== thuE (Putative ABC transporter-binding protein DR_1438) in Rhizobium favelukesii ==

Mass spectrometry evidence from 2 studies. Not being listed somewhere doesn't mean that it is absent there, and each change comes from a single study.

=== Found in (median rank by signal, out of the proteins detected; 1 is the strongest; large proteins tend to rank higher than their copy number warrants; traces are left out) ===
- cultured cells	#59 of 3300 (1 study)

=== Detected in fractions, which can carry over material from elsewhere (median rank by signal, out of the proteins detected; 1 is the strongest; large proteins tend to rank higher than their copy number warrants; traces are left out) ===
- cultured cells, culture medium	#17 of 1000 (1 study)
- cultured cells, cytosol	#260 of 1800 (1 study)